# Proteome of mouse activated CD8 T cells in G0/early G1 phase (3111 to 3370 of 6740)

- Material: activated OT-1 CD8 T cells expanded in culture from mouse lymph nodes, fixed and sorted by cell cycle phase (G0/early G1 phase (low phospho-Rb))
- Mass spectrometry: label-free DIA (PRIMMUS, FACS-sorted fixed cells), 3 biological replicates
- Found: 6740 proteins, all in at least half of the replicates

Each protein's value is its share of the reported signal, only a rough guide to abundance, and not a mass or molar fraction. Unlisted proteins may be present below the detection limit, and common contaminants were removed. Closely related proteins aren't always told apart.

| symbol | share (ppm) | seen in |
| --- | --- | --- |
| Eri1 | 25 | 3/3 |
| Strn4 | 25 | 3/3 |
| Ap3s1 | 25 | 3/3 |
| Fsaf1 | 25 | 3/3 |
| Ivns1abp | 25 | 3/3 |
| Ezh2 | 25 | 3/3 |
| Arfgap1 | 25 | 3/3 |
| Ifit1 | 25 | 3/3 |
| Isyna1 | 25 | 3/3 |
| Mon2 | 25 | 3/3 |
| Emc3 | 25 | 3/3 |
| Nipbl | 25 | 3/3 |
| Fxr2 | 25 | 3/3 |
| Ccdc6 | 25 | 3/3 |
| Ccnh | 25 | 3/3 |
| Commd4 | 25 | 3/3 |
| Dck | 25 | 3/3 |
| Chek1 | 25 | 3/3 |
| Ppp2r5e | 25 | 3/3 |
| Rab22a | 25 | 3/3 |
| Gnl3l | 25 | 3/3 |
| Uimc1 | 25 | 3/3 |
| Plekha7 | 25 | 3/3 |
| Zmat2 | 25 | 3/3 |
| Chaf1a | 25 | 3/3 |
| Rars2 | 25 | 3/3 |
| Ei24 | 25 | 3/3 |
| Gnao1 | 25 | 3/3 |
| Ddrgk1 | 25 | 3/3 |
| Kdm3b | 25 | 3/3 |
| Pcca | 25 | 3/3 |
| Aurkc | 25 | 3/3 |
| Gins2 | 25 | 3/3 |
| Smc5 | 25 | 3/3 |
| Afg3l1 | 25 | 3/3 |
| Rabif | 25 | 3/3 |
| Gramd1a | 25 | 3/3 |
| Maea | 25 | 3/3 |
| Sntb2 | 25 | 3/3 |
| Eif4a2 | 25 | 3/3 |
| Ndrg1 | 25 | 3/3 |
| Colgalt1 | 25 | 3/3 |
| Exoc5 | 25 | 3/3 |
| Lxn | 25 | 3/3 |
| Naa16 | 25 | 3/3 |
| Atox1 | 25 | 3/3 |
| Kif21b | 25 | 3/3 |
| Nt5dc1 | 25 | 3/3 |
| Flad1 | 25 | 3/3 |
| Hras | 25 | 3/3 |
| Rprd2 | 25 | 3/3 |
| Rprd1a | 25 | 3/3 |
| Gosr2 | 25 | 3/3 |
| Ctc1 | 25 | 3/3 |
| Gabpb2 | 25 | 3/3 |
| Atp6v1g1 | 25 | 3/3 |
| Abcb7 | 25 | 3/3 |
| Pcm1 | 25 | 3/3 |
| Itgav | 25 | 3/3 |
| Arap1 | 25 | 3/3 |
| Gcat | 25 | 3/3 |
| Vps37b | 25 | 3/3 |
| Grsf1 | 25 | 3/3 |
| Ndc1 | 25 | 3/3 |
| Scnm1 | 25 | 3/3 |
| Cirbp | 25 | 3/3 |
| Hdgfl3 | 25 | 3/3 |
| Msi2 | 25 | 3/3 |
| Znf598 | 25 | 3/3 |
| Tmbim6 | 24 | 3/3 |
| Cactin | 24 | 3/3 |
| Tmem9b | 24 | 3/3 |
| Cd2ap | 24 | 3/3 |
| Nsmce2 | 24 | 3/3 |
| Amfr | 24 | 3/3 |
| Wdr70 | 24 | 3/3 |
| Rab9a | 24 | 3/3 |
| Wipi2 | 24 | 3/3 |
| Ikzf3 | 24 | 3/3 |
| Numb | 24 | 3/3 |
| Fam76b | 24 | 3/3 |
| Gatd1 | 24 | 3/3 |
| Orc2 | 24 | 3/3 |
| Acap2 | 24 | 3/3 |
| Ddx55 | 24 | 3/3 |
| Irf4 | 24 | 3/3 |
| Vps35l | 24 | 3/3 |
| Bmi1 | 24 | 3/3 |
| Pias4 | 24 | 3/3 |
| Trmt1l | 24 | 3/3 |
| Fbxl19 | 24 | 3/3 |
| Atp5if1 | 24 | 3/3 |
| Plpbp | 24 | 3/3 |
| Snx17 | 24 | 3/3 |
| Tbcel | 24 | 3/3 |
| Cc2d1a | 24 | 3/3 |
| Atp2b4 | 24 | 3/3 |
| Man2b1 | 24 | 3/3 |
| Rpp38 | 24 | 3/3 |
| Arl5a | 24 | 3/3 |
| H2-T23 | 24 | 3/3 |
| Pls1 | 24 | 3/3 |
| Prmt7 | 24 | 3/3 |
| Vma12 | 24 | 3/3 |
| Rwdd4 | 24 | 3/3 |
| Stap1 | 24 | 3/3 |
| Psmg4 | 24 | 3/3 |
| Rxra | 24 | 3/3 |
| Suv39h1 | 24 | 3/3 |
| Iscu | 24 | 3/3 |
| Ccnt1 | 24 | 3/3 |
| Gfm2 | 24 | 3/3 |
| Nsmce3 | 24 | 3/3 |
| Mlh1 | 24 | 3/3 |
| Dhx8 | 24 | 3/3 |
| Fanci | 24 | 3/3 |
| Taco1 | 24 | 3/3 |
| Plekhf2 | 24 | 3/3 |
| Chuk | 24 | 3/3 |
| Hltf | 24 | 3/3 |
| Ak4 | 24 | 3/3 |
| Ell | 24 | 3/3 |
| Cdc16 | 24 | 3/3 |
| Sirt7 | 24 | 3/3 |
| Ciao1 | 24 | 3/3 |
| Fhod1 | 24 | 3/3 |
| Il4r | 24 | 3/3 |
| LRWD1 | 24 | 3/3 |
| Mettl5 | 24 | 3/3 |
| Ciao2a | 24 | 3/3 |
| Aven | 24 | 3/3 |
| Trim12a | 24 | 3/3 |
| Nek9 | 24 | 3/3 |
| Gid8 | 24 | 3/3 |
| Mrps9 | 24 | 3/3 |
| Ccdc50 | 24 | 3/3 |
| Vps53 | 24 | 3/3 |
| Mzt2 | 24 | 3/3 |
| Cdc34 | 24 | 3/3 |
| Cyb5r1 | 24 | 3/3 |
| Rab3d | 24 | 3/3 |
| Saal1 | 24 | 3/3 |
| Eif1ad | 24 | 3/3 |
| Hccs | 24 | 3/3 |
| Fnta | 24 | 3/3 |
| Phc3 | 24 | 3/3 |
| Bola1 | 24 | 3/3 |
| Mrpl55 | 24 | 3/3 |
| Hs2st1 | 24 | 3/3 |
| Tent4b | 24 | 3/3 |
| Wdr48 | 24 | 3/3 |
| Cdk5rap3 | 23 | 3/3 |
| Bcl2l1 | 23 | 3/3 |
| Kbtbd2 | 23 | 3/3 |
| Chd1 | 23 | 3/3 |
| Syne2 | 23 | 3/3 |
| Gphn | 23 | 3/3 |
| Gmeb2 | 23 | 3/3 |
| Irag2 | 23 | 3/3 |
| Nfatc2ip | 23 | 3/3 |
| Tacc3 | 23 | 3/3 |
| Nsd3 | 23 | 3/3 |
| Prkd2 | 23 | 3/3 |
| Ripor2 | 23 | 3/3 |
| Ints4 | 23 | 3/3 |
| Rufy1 | 23 | 3/3 |
| Cwc25 | 23 | 3/3 |
| Lpp | 23 | 3/3 |
| Ints9 | 23 | 3/3 |
| Cox6a1 | 23 | 3/3 |
| Zmym2 | 23 | 3/3 |
| Acot11 | 23 | 3/3 |
| Pde4dip | 23 | 3/3 |
| Saraf | 23 | 3/3 |
| Pogz | 23 | 3/3 |
| Svil | 23 | 3/3 |
| Heatr6 | 23 | 3/3 |
| Nipsnap3b | 23 | 3/3 |
| Zbtb8os | 23 | 3/3 |
| Igf2bp3 | 23 | 3/3 |
| Myo1e | 23 | 3/3 |
| Chmp1a | 23 | 3/3 |
| Cd80 | 23 | 3/3 |
| Abhd16a | 23 | 3/3 |
| Q8C5K5 | 23 | 3/3 |
| Polr1a | 23 | 3/3 |
| Pals2 | 23 | 3/3 |
| Paxbp1 | 23 | 3/3 |
| Dcaf1 | 23 | 3/3 |
| Uqcc3 | 23 | 3/3 |
| Nfrkb | 23 | 3/3 |
| Clec2d | 23 | 3/3 |
| Taf7 | 23 | 3/3 |
| Vps18 | 23 | 3/3 |
| Zmiz1 | 23 | 3/3 |
| Rpf1 | 23 | 3/3 |
| Mmut | 23 | 3/3 |
| Stx12 | 23 | 3/3 |
| Zzef1 | 23 | 3/3 |
| Acbd3 | 23 | 3/3 |
| Ccdc102a | 23 | 3/3 |
| Ppme1 | 23 | 3/3 |
| Psmb5 | 23 | 3/3 |
| Hectd3 | 23 | 3/3 |
| Twf1 | 23 | 3/3 |
| Pccb | 23 | 3/3 |
| Clpb | 23 | 3/3 |
| Fundc2 | 23 | 3/3 |
| Trim56 | 23 | 3/3 |
| Ovca2 | 23 | 3/3 |
| Arb2a | 23 | 3/3 |
| Prkch | 23 | 3/3 |
| Rngtt | 23 | 3/3 |
| Mcrip1 | 23 | 3/3 |
| Txn2 | 23 | 3/3 |
| Klc1 | 23 | 3/3 |
| Mvb12a | 23 | 3/3 |
| Abraxas2 | 23 | 3/3 |
| Qtrt1 | 23 | 3/3 |
| Acad11 | 23 | 3/3 |
| Irf3 | 23 | 3/3 |
| Selenos | 23 | 3/3 |
| Pik3cg | 23 | 3/3 |
| Dnttip1 | 23 | 3/3 |
| Xpnpep2 | 23 | 2/3 |
| Rab3gap1 | 23 | 3/3 |
| Gclc | 23 | 3/3 |
| Ube2h | 23 | 3/3 |
| Dda1 | 23 | 3/3 |
| Slain2 | 23 | 3/3 |
| Pcid2 | 23 | 3/3 |
| Galnt1 | 23 | 3/3 |
| Galnt3 | 23 | 3/3 |
| Ppif | 23 | 3/3 |
| Ciao2b | 23 | 3/3 |
| Scfd2 | 22 | 3/3 |
| Itga6 | 22 | 3/3 |
| Adam8 | 22 | 3/3 |
| Ciapin1 | 22 | 3/3 |
| Polr3c | 22 | 3/3 |
| Strip1 | 22 | 3/3 |
| Taf2 | 22 | 3/3 |
| Tubgcp3 | 22 | 3/3 |
| Spty2d1 | 22 | 3/3 |
| Mrpl10 | 22 | 3/3 |
| Hsd17b8 | 22 | 3/3 |
| Vcl | 22 | 3/3 |
| Pxk | 22 | 3/3 |
| Elp4 | 22 | 3/3 |
| Znhit6 | 22 | 3/3 |
| Dennd2d | 22 | 3/3 |
| Qtrt2 | 22 | 3/3 |
| Tab1 | 22 | 3/3 |
| Tbc1d10a | 22 | 3/3 |
| Ckap4 | 22 | 3/3 |
| Daxx | 22 | 3/3 |
| Mocs3 | 22 | 3/3 |
| Ubqln4 | 22 | 3/3 |
| Enoph1 | 22 | 3/3 |
| Nceh1 | 22 | 3/3 |